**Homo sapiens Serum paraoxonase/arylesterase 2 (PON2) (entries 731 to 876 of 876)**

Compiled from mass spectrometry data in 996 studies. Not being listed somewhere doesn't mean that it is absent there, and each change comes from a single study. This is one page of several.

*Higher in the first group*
day 4 vs day 0 of neuronal differentiation, in H9 human embryonic stem cells differentiating into induced neurons by NGN2 induction: 4.1x (n=2)
day 6 vs day 0 of neuronal differentiation, in H9 human embryonic stem cells differentiating into induced neurons by NGN2 induction: 4.7x (n=2); this study has 6 more such comparisons
ATG12 knockout vs wild type, in human H9 embryonic stem cell-derived induced neurons at day 20 of differentiation: 1.5x (n=4)
day 7 of neuronal induction vs undifferentiated iPSCs, in human iPSC-derived cells carrying doxycycline-inducible NGN2, cultured feeder-free: 2x (n=3)
day 14 of neuronal induction vs undifferentiated iPSCs, in human iPSC-derived cells carrying doxycycline-inducible NGN2, cultured feeder-free: 2.6x (n=3)
day 60 vs day 5 of maturation, wild type, in human iPSC-derived cardiomyocytes: 3.8x (n=3)
day 60 vs day 5 of maturation, cTnC D65A mutant, in human iPSC-derived cardiomyocytes: 7x (n=3)
iPSC-derived endothelial cells (day 21) vs undifferentiated iPSCs, in human iPSC-derived endothelial cells vs human induced pluripotent stem cells: 6x (n=3)
day 17 of differentiation vs day 0, in human induced pluripotent stem cells differentiated into keratinocytes in culture: 3.9x (n=5)
day 3 of neuronal differentiation vs undifferentiated iPSCs, in human KOLF2.1J iPSCs differentiated into neurons in culture: 1.8x (n=5)
day 7 of neuronal differentiation vs undifferentiated iPSCs, in human KOLF2.1J iPSCs differentiated into neurons in culture: 1.6x (n=5)
day 1 vs day 0 of doxycycline-induced NGN3 differentiation, in human NGN3-inducible iPSC-derived neurons (NGN3m line) differentiated in culture: 1.7x (n=3)
day 3 vs day 0 of doxycycline-induced NGN3 differentiation, in human NGN3-inducible iPSC-derived neurons (NGN3m line) differentiated in culture: 3.1x (n=3)
day 5 vs day 0 of doxycycline-induced NGN3 differentiation, in human NGN3-inducible iPSC-derived neurons (NGN3m line) differentiated in culture: 4.5x (n=3)
day 4 of differentiation vs day 0 iPSCs, in human Ff-I01 iPSCs differentiated into hepatocyte-like cells in 2D culture: 1.7x (n=2)
day 7 of differentiation vs day 0 iPSCs, in human Ff-I01 iPSCs differentiated into hepatocyte-like cells in 2D culture: 2.4x (n=3)
day 9 of differentiation vs day 0 iPSCs, in human Ff-I01 iPSCs differentiated into hepatocyte-like cells in 2D culture: 3.1x (n=3)
day 11 of differentiation vs day 0 iPSCs, in human Ff-I01 iPSCs differentiated into hepatocyte-like cells in 2D culture: 6.7x (n=3); this study has 3 more such comparisons
hepatocellular carcinoma vs intrahepatic cholangiocarcinoma on normal liver, in fresh-frozen tumour tissue from patients with liver or bile duct cancers: 1.9x (n=6)
liver metastasis vs normal adjacent colon mucosa, in liver tissue of patients with metastatic colorectal cancer vs colon tissue of patients with metastatic colorectal cancer: 3x (n=4)
day 15 of differentiation vs day 0, wild type, in human LUHMES cells differentiated towards neurons in culture: 2.4x (n=3)
doxycycline-induced EWSR1-FLI1 knockdown vs untreated, in human MHH-ES-1 Ewing sarcoma cells with doxycycline-inducible EWSR1-FLI1 shRNA: 2x (n=3)
E14 (1 µM, 18 h) vs DMSO, in human MM.1S multiple myeloma cells: 1.8x (n=4)
PRLX-93936 (500 nM, 10 h) vs DMSO, in human PANC-1 pancreatic cancer cells: 1.7x (n=3)
pancreatoblastoma vs normal, in formalin-fixed paraffin-embedded pancreas tissue from people: 1.9x (n=9)
pancreatic ductal adenocarcinoma vs normal, in formalin-fixed paraffin-embedded pancreas tissue from people: 2.1x (n=9)
sotorasib (5 days) vs DMSO, in human pancreatic ductal adenocarcinoma cells: 1.6x (n=3)
day 59 duct-like organoids vs day 13 pancreatic progenitors, in pancreatic cells differentiated in vitro from human embryonic stem cell line HUES8: 2x (n=3)
500 nM brequinar (7 days) vs DMSO, in human PaTu-8902 pancreatic cancer cells: 1.6x (n=3)
5 uM brequinar (7 days) vs DMSO, in human PaTu-8902 pancreatic cancer cells: 1.6x (n=3)
5 uM brequinar (24 h) vs DMSO, in human PaTu-8988T pancreatic cancer cells: 1.4x (n=3)
PC3 prostate cancer cells vs benign RWPE-1 cells, both in MEM, in human PC3 prostate cancer cells vs human RWPE-1 benign prostate epithelial cells: 1.6x (n=3)
doxycycline-induced EWSR1-FLI1 knockdown vs untreated, in human RD-ES Ewing sarcoma cells with doxycycline-inducible EWSR1-FLI1 shRNA: 1.7x (n=3)
day 3 vs day 0 of neuronal induction, 2D culture, in human ReNcell neural stem cells differentiated into neurons: 1.6x (n=2)
day 8 vs day 0 of neuronal induction, 2D culture, in human ReNcell neural stem cells differentiated into neurons: 2x (n=2)
day 18 vs day 0 of neuronal induction, 2D culture, in human ReNcell neural stem cells differentiated into neurons: 2.1x (n=2)
day 3 vs day 0 of neuronal induction, 3D culture, in human ReNcell neural stem cells differentiated into neurons: 1.6x (n=2); this study has 2 more such comparisons
palbociclib 6 days vs 2 days, in human RPE1 cells arrested in G1 with palbociclib: 1.5x (n=3)
heterozygous USP7 knockout vs wild type, differentiated, in human SH-SY5Y neuroblastoma cells: 2x (n=3)
FT671 vs DMSO, undifferentiated, in human SH-SY5Y neuroblastoma cells: 1.9x (n=3)
retinoic acid in 10% FBS for 6 days vs undifferentiated, in human SH-SY5Y neuroblastoma cells: 1.6x (n=3)
retinoic acid then retinoic acid plus TPA in 3% FBS for 6 days vs undifferentiated, in human SH-SY5Y neuroblastoma cells: 1.9x (n=3)
differentiation for 10 days vs undifferentiated, wild type, in human SH-SY5Y neuroblastoma cells: 2.1x (n=3)
4 days vs 0 min of differentiation, in human pluripotent stem cells differentiating into cerebral organoids: 1.4x (n=4)
8 days vs 0 min of differentiation, in human pluripotent stem cells differentiating into cerebral organoids: 1.3x (n=4)
FB23-2 (8 µM, 24 h) vs DMSO, in patient-derived SU-DIPGXIII diffuse midline glioma cells: 2.6x (n=3)
semantic dementia vs non-demented controls, in laser-microdissected grey matter of temporal cortex from human post-mortem brain: 2.1x (n=22)
MVA infection (12 h) vs mock-infected (12 h), in PMA-differentiated human THP-1 macrophages: 1.6x (n=2)
MVA infection with cytosine arabinoside (12 h) vs mock-infected (12 h), in PMA-differentiated human THP-1 macrophages: 1.5x (n=2)
PMA-differentiated M0 macrophages vs undifferentiated THP-1 monocytes, in PMA-differentiated human THP-1 macrophages vs human THP-1 cells: 2.3x (n=3)
IFN-γ (24 h) vs untreated control at 24 h, in human U-2 OS osteosarcoma cells: 2.5x (n=3)

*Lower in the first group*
3D culture vs 2D culture, in human C3A hepatocellular carcinoma cells: 1.7x (n=3)
hESC-macrophage engraftment vs no macrophages, day 3, in engineered cardiac microtissues from human embryonic stem cell-derived cardiomyocytes and fibroblasts: 1.6x (n=7)
1% O2 for 24 h then 24 h normoxia vs healthy normoxia, in choroid plexus organoids grown from a human stem cell line: 1.6x (n=9)
14 days of differentiation (PBS) vs undifferentiated, in human neural stem cells differentiated in culture for 14 days vs human neural stem cells in culture: 2x (n=3)
BRG1 knockout after 8 months vs early time point, in human HCT116 colorectal cancer cells: 1.6x (n=2)
auranofin vs untreated control, in human HCT116 colorectal carcinoma cells: 2.3x (n=3)
HNF4A DNA-binding domain deletion vs wild type, at day 9, in hepatic progenitor cells (day 9 of differentiation) derived from human embryonic stem cells: 2x (n=4)
HNF4A DNA-binding domain deletion vs wild type, at day 16, in immature hepatocytes (day 16 of differentiation) derived from human embryonic stem cells: 5.8x (n=4)
25 µM mitragynine (24 h) vs DMSO vehicle, in human HT-29 colorectal adenocarcinoma cells: 2x (n=5)
Zika virus infection vs mock, in empty-vector control cells, in human Huh7.5 hepatoma cells transduced with lentivirus: 2.1x (n=4)
dengue virus 2 infection vs mock, in empty-vector control cells, in human Huh7.5 hepatoma cells transduced with lentivirus: 1.6x (n=5)
iPSC 201B7 vs parental dermal fibroblasts, in human induced pluripotent stem cells 201B7 vs human dermal fibroblasts HDF1388 in culture: 3.9x (n=3)
chronic BRAF-inhibitor resistant vs parental, both DMSO-treated, in human K029A melanoma cells: 1.8x (n=3)
day 34 vs day 22 of differentiation, in kidney organoids differentiated from human induced pluripotent stem cells: 2.3x (n=3)
squamous cell carcinoma vs adenocarcinoma, in early-stage non-small cell lung cancer tumours: 1.4x (n=32)
large cell neuroendocrine carcinoma vs adenocarcinoma, in early-stage non-small cell lung cancer tumours: 1.6x (n=10)
squamous cell carcinoma vs adenocarcinoma, in primary non-small cell lung tumours from patients: 2.4x (n=24)
tamoxifen-resistant (TAMR) vs parental, both serum-starved and unstimulated, in human MCF7 breast cancer cells: 1.8x (n=3)
tamoxifen-resistant (TAMR) cells with 4-hydroxytamoxifen vs parental cells in normal medium, in human MCF7 breast cancer cells: 1.7x (n=3)
100 nM crenolanib vs DMSO control, in human MOLM-14 acute myeloid leukemia cells: 1.4x (n=3)
CAF-induced MDSC vs immature dendritic cells, in monocyte-derived myeloid cells from healthy human blood donors: 2.2x (n=3)
radioresistant OE33R vs parental radiosensitive OE33P, in human OE33 oesophageal adenocarcinoma cells: 2.1x (n=4)
β-boswellic acid (50 µM, 48 h) vs untreated, in human PC-3 prostate cancer cells: 1.6x (n=3)
JNJ-64619178 plus indisulam (96 h) vs DMSO, in human PSN1 pancreatic cancer cells: 1.6x (n=8)
48 h after enzymatic dissociation vs undissociated monolayer, in human induced pluripotent stem cell-derived retinal pigment epithelium monolayers: 1.3x (n=3)
enlarged cells vs contact-inhibited cells, both in palbociclib for 6 days, in human RPE1 cells arrested in G1 with palbociclib: 1.3x (n=3)
periprosthetic joint infection vs non-infectious arthroplasty failure, in sonicate fluid from arthroplasty components removed at revision surgery from people: 1.8x (n=24)
MZ1-resistant vs parental, in human SUM159 breast cancer cells: 2.2x (n=4)
SW620 vs SW480 cells, in human SW620 colorectal adenocarcinoma cells vs human SW480 colorectal adenocarcinoma cells: 1.7x (n=3)
reconditioning with whole blood vs decellularized, in tissue-engineered human veins: 1.3x (n=15)

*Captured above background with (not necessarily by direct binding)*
HA-EDEM2 pull-down vs empty vector pull-down, in anti-HA pull-downs from human A375 melanoma cells: 14x (n=3)
HA-calnexin pull-down vs HA tag alone, mock-infected, in anti-HA pull-downs from human A549 cells constitutively expressing HA-tagged proteins: quantified only in CNX mock (n=4)
UV-crosslinked biotinylated lipid pull-down (heavy channel) vs non-irradiated control, in lipid pull-downs from human A549 cells fed with photoactivatable clickable sphingosine: 4x (n=3)
FLAG-Usp25 pull-down vs FLAG tag alone, both infected with influenza A H1N1pdm virus, in anti-FLAG pull-downs from human A549 cells: quantified only in Usp25 infected (n=3)
calnexin-HA pull-down vs untagged-cell pull-down, mock-infected, in anti-HA pull-downs of ER-enriched post-mitochondrial fractions from human A549 cells: 29x (n=6)
V5-FFAR2 pull-down vs V5-EGFP pull-down, both after IFNα, in anti-V5 pull-downs from human A549 cells expressing doxycycline-induced V5-tagged proteins: quantified only in FFAR2 IFN (n=3)
3xFLAG-AMBRA1 pull-down vs 3xFLAG alone, in anti-FLAG pull-downs from human BT-12 atypical teratoid rhabdoid tumor cells: 2.1x (n=5)
IL-12alpha co-IP vs empty vector, both UV-irradiated, in co-immunoprecipitates from transfected human cells: 16x (n=3)
IL-23alpha co-IP vs empty vector, both UV-irradiated, in co-immunoprecipitates from transfected human cells: 8.1x (n=3)
TXNDC15-GFP pull-down vs control IP, in GFP pull-downs from human cultured epithelial cells: quantified only in TXNDC15-GFP IP (n=2)
x-alk-IAA probe with UV vs DMSO vehicle, in neutravidin pull-downs of clicked probe-labeled proteins from human epithelial cancer cells: quantified only in x-alk-IAA UV (n=4)
x-alk-IAA probe with UV vs without UV, in neutravidin pull-downs of clicked probe-labeled proteins from human epithelial cancer cells: 17x (n=4)
x-alk-TA probe with UV vs without UV, in neutravidin pull-downs of clicked probe-labeled proteins from human epithelial cancer cells: 4.2x (n=4)
RPAP3 BioID vs EGFP BioID, with FBS, in streptavidin pull-downs of BioID-labelled proteins from human Flp-In T-REx 293 cells: quantified only in RPAP3 FBS (n=3)
SLC6A8 wild-type pull-down vs GFP alone, in Strep-Tactin pull-downs from human HEK293 Jump-In cells expressing Strep-HA tagged bait: 13x (n=2)
SFB-FAM134B pull-down vs SFB-empty pull-down, both with non-targeting siRNA, in pull-downs of SFB-tagged proteins from human HEK293T cells: quantified only in FAM134B NT (n=3)
Af1521 beads vs empty beads, with wild-type PARP14 expressed, in Af1521 macrodomain pull-downs from human HEK293T cells expressing YFP-PARP14 vs empty control-bead pull-downs from human HEK293T cells expressing YFP-PARP14: quantified only in WT Af1521 (n=5, technical repeats)
EMC1-myc (Bpa variants) pull-down vs empty vector control, in anti-myc pull-downs from human HEK293T cells: 3.5x (n=4)
TOMM22-FLAG pull-down vs empty vector pull-down, in anti-FLAG pull-downs from mitochondria of human HEK293T cells: 2.1x (n=4)
ER-tag anti-HA IP vs control-tag IP, in human HEK293T cells expressing EMC3-mScarlet epitope-tag constructs: quantified only in ER IP (n=3)
PRICKLE2 miniTurboID vs miniTurboID alone, in streptavidin pull-downs of biotinylated proteins from human HEK293 T-REx cells expressing miniTurboID-V5: 3.1x (n=5)
HA-E2 pull-down vs untagged Jc1 control, in anti-HA pull-downs from human Huh-7.5 hepatoma cells transfected with HCV Jc1 RNA: 12x (n=3)
HA-p7 pull-down vs untagged Jc1 control, in anti-HA pull-downs from human Huh-7.5 hepatoma cells transfected with HCV Jc1 RNA: 14x (n=3)
HA-FLAG-CCNF pull-down vs HA-FLAG-TBC1D7 pull-down, in anti-HA pull-downs from human SH-SY5Y cells stably expressing HA-FLAG-tagged proteins: 7.6x (n=3)
probe 2 vs Navtemadlin alone without probe, in streptavidin-enriched proteins from human SJSA-1 cells photo-crosslinked with clickable probes: quantified only in Probe 2 (n=4)
OB-b3 probe (1 µM) vs null probe (20 µM), in biotin-azide Neutravidin pull-downs of photo-crosslinked probe-labelled proteins from human SJSA-1 cells: quantified only in OB-b3 probe (n=4)
OP-1 probe (10 µM) vs null probe (20 µM), in biotin-azide Neutravidin pull-downs of photo-crosslinked probe-labelled proteins from human SJSA-1 cells: quantified only in OP-1 probe (n=4)
PP-2 probe (5 µM) vs null probe (20 µM), in biotin-azide Neutravidin pull-downs of photo-crosslinked probe-labelled proteins from human SJSA-1 cells: quantified only in PP-2 probe (n=4)
probe PP-2 vs parent compound without probe, in biotin-neutravidin enrichments of photo-crosslinked, clicked proteins from human SJSA-1 osteosarcoma cells: quantified only in probe (n=4)
basolateral biotinylated pull-down vs non-biotinylated background, in NeutrAvidin pull-downs from polarized human T84 cell monolayers on transwell inserts: 2.4x (n=4)
GFP-VPS4a pull-down vs GFP control pull-down, in anti-GFP pull-downs from human U2OS cells: quantified only in VPS4a bait (n=3)

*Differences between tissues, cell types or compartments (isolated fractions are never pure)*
embryonal carcinoma cells vs foreskin fibroblasts, in Homo sapiens: 2.3x lower (n=3)
adipocyte-fraction EVs vs stromal vascular fraction EVs, in Homo sapiens extracellular vesicles: 3.7x higher (n=11)
primary adipocytes vs stromal vascular fraction, in Homo sapiens: 1.6x higher (n=7)
blood outgrowth endothelial cells vs umbilical vein endothelial cells, both untreated, in Homo sapiens: 2x higher (n=3)
density fraction 4 (endo-lysosomal-enriched EVs) vs fraction 1 (plasma membrane-enriched EVs), in extracellular vesicles isolated by density gradient from postmortem brain tissue of individuals with Alzheimer's disease: 1.9x higher (n=8)
density fraction 7 (mitochondria-enriched EVs) vs fraction 4 (endo-lysosomal-enriched EVs), in extracellular vesicles isolated by density gradient from postmortem brain tissue of individuals with Alzheimer's disease: 1.7x higher (n=8)
immune-enriched vs tumor-enriched cellular neighborhood, in archival FFPE triple-negative breast cancer tissue, laser-microdissected cellular neighborhoods: 3x lower (n=4)
membrane/organelle fraction vs cytosol, resting cells, in Homo sapiens CD4+ T cells: 4.3x higher (n=3)
cortical plate vs ventricular zone, in microdissected layers of human developing neocortex: 7.4x lower (n=4, technical repeats)
nucleus vs cytoplasm in mock-infected cells, in Homo sapiens cultured cells: 16x higher (n=4)
embryonic stem cells vs foreskin fibroblasts, in Homo sapiens: 2.7x lower (n=3)
FOXJ1-positive vs FOXJ1-negative epithelium, in laser-microdissected epithelial cells from human fallopian tube lesions and high-grade serous carcinoma: 1.6x lower (n=25)
fibroblastic foci vs IPF alveoli, in laser-capture microdissected formalin-fixed lung tissue from humans: 2.7x lower (n=12)
foreskin fibroblasts vs H9 embryonic stem cells, in Homo sapiens: 1.6x higher (n=3)
foreskin fibroblasts vs HS980 embryonic stem cells, in Homo sapiens: 2.1x higher (n=3)
nuclear vs cytoplasmic fraction, mock-infected, in Homo sapiens foreskin fibroblasts: 6.7x lower (n=3)
plasma membrane vs crude membrane in HBMEC/ciB cells, in Homo sapiens HBMEC/ciB cells: 1.8x lower (n=3)
HBMEC/ciB vs hCMEC/D3 plasma membrane, in Homo sapiens plasma membrane: 1.5x higher (n=3)
immortalized HCMEC/D3 cells vs primary HBMVEC, in Homo sapiens: 1.7x lower (n=3)
nuclear fraction vs cytoplasmic fraction, in Homo sapiens HEK293F cells: quantified only in cytoplasm input (n=4)
hepatic stellate cells vs hepatocytes, in Homo sapiens: 2x lower (n=3)
HepG2 cells vs PH5CH hepatocytes, in Homo sapiens: 3.3x higher (n=3)
Huh-7 Lunet hepatoma cells vs HEK293 cells, in Homo sapiens: quantified only in Huh-7 Lunet (n=4)
HUVECs vs iPSCs, in Homo sapiens: 6.4x higher (n=3)
hiPS cells vs HEK293 cells, both carrying inducible KRAB-dCas9, in Homo sapiens: 1.9x lower (n=3)
KURAMOCHI vs OVSAHO cells, in Homo sapiens: 6.6x higher (n=6)
KURAMOCHI vs NIHOVCAR3 cells, in Homo sapiens: 5.3x higher (n=6)
liver sinusoidal endothelial cells vs hepatocytes, in Homo sapiens: 3x lower (n=3)
nucleus vs cytosol, in human neural stem cells: 1.7x higher (n=4)
hSYN1::dTomato+ neurons vs SOX2::EGFP+ progenitors at day 60, in Homo sapiens: 2.3x lower (n=3)
hSYN1::dTomato+ neurons vs SOX2::EGFP+ progenitors at day 90, in Homo sapiens: 2.3x lower (n=3)
hSYN1::dTomato+ neurons vs SOX2::EGFP+ progenitors at day 120, in Homo sapiens: 1.9x lower (n=3)
stroma vs tumor epithelium, in Homo sapiens: 3.6x lower (n=15)
RS4;11 B-ALL cells vs EBV B lymphoblastoid cells, in Homo sapiens cell surface: 5.2x lower (n=3)